# PTER – Uncharacterized protein in Cavia porcellus

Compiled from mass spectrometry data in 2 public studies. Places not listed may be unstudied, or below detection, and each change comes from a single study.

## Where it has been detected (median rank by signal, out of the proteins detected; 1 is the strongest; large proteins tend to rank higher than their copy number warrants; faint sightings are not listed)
* cochlea [rank 320 of 1300 (1 study)]
* choroid [rank 1600 of 6700 (1 study)]
* retina [rank 1700 of 6600 (1 study)]
* sclera [rank 2500 of 6100 (1 study)]